Regucalcin homologue (regucalcin), Drosophila melanogaster

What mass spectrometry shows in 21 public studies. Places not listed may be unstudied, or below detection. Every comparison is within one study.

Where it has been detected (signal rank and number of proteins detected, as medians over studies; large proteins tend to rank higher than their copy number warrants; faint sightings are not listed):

- S2 cells (Drosophila melanogaster with Cricket paralysis virus) [no. 20 of 1400 (1 study)]
- S2 cells [no. 22 of 1400 (1 study)]
- prepupa [no. 52 of 6900 (1 study)]
- flight muscle [no. 61 of 2200 (1 study)]
- larva [no. 120 of 5100 (2 studies, 35 to 210)]
- testis [no. 190 of 5700 (1 study)]
- female reproductive tract [no. 130 of 1700 (1 study)]
- whole body [no. 200 of 3100 (3 studies, 190 to 300)]
- head [no. 260 of 5300 (3 studies, 220 to 310)]
- male accessory gland [no. 200 of 1500 (1 study)]
- midgut [no. 210 of 1400 (3 studies, 49 to 410)]
- S2R+ cells [no. 540 of 4200 (1 study)]
- trachea [no. 400 of 700 (1 study)]
- embryo [no. 950 of 1600 (1 study)]

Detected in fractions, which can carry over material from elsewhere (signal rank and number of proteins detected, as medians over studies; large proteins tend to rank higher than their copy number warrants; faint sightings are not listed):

- L2-4 cells, cytoplasm [no. 120 of 3300 (1 study)]
- L2-4 cells, chromatin [no. 170 of 3400 (1 study)]
- L2-4 cells, soluble nuclear extract [no. 200 of 3800 (1 study)]
- L2-4 cells, membranes [no. 240 of 3900 (1 study)]
- brain, mitochondria [no. 550 of 2000 (1 study)]

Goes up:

- salm knockdown vs wild type [indirect flight muscles of adult Drosophila melanogaster]: 2-fold (n=2)
- POLγ exonuclease-deficient mtDNA mutator vs tamas wild-type control [whole third instar Drosophila melanogaster larvae]: 1.7-fold (n=4)
- Acetobacter recolonization vs germ-free [whole Drosophila melanogaster flies]: 1.6-fold (n=3)

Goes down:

- heterozygous dilp1 mutation vs mtDNA mutator alone [whole third instar Drosophila melanogaster larvae]: 1.6-fold (n=4)
- germ-free vs conventionally reared [whole Drosophila melanogaster flies]: 1.8-fold (n=3)

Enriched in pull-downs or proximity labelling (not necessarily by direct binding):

- Golgi Mgat2-TurboID vs lacZ without TurboID [NeutrAvidin pull-downs of biotinylated proteins from fat body of Drosophila melanogaster larvae 6 h after wing imaginal disc ablation]: 2.7-fold (n=3)
- Golgi Mgat2-TurboID vs lacZ without TurboID [NeutrAvidin pull-downs of biotinylated proteins from fat body of Drosophila melanogaster larvae 0 h after wing imaginal disc ablation]: 5-fold (n=3)
- cytosolic V5-TurboID vs lacZ without TurboID [NeutrAvidin pull-downs of biotinylated proteins from fat body of Drosophila melanogaster larvae 0 h after wing imaginal disc ablation]: 3.7-fold (n=3)
- Golgi Mgat2-TurboID vs lacZ without TurboID [NeutrAvidin pull-downs of biotinylated proteins from fat body of non-ablated Drosophila melanogaster larvae, sampled at the 0 h time point]: quantified only in Golgi Mgat2-TurboID (n=3)
- cytosolic V5-TurboID vs lacZ without TurboID [NeutrAvidin pull-downs of biotinylated proteins from fat body of non-ablated Drosophila melanogaster larvae, sampled at the 0 h time point]: quantified only in cytosolic V5-TurboID (n=3)
- Myc::Ecd del34 pull-down vs mock [anti-Myc immunoprecipitates from Drosophila melanogaster S2 cells]: 4.4-fold (n=4)

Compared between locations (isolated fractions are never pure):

- jump muscle vs flight muscle [Drosophila melanogaster]: 2.1-fold higher (n=2)